== Uncharacterized protein (AAGAB) in Gallus gallus ==

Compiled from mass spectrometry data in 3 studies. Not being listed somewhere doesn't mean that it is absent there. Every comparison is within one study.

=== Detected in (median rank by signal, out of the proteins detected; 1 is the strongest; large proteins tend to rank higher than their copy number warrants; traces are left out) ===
* midbrain [rank 3800 of 5800 (1 study)]
* brain [rank 4400 of 6300 (1 study)]

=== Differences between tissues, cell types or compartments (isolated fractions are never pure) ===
* Gallus gallus embryo cells | migrasomes (collagen) vs cell body | 2.3-fold lower (n=3)
* Gallus gallus embryo cells | migrasomes (trypsin) vs cell body | 2.1-fold lower (n=2)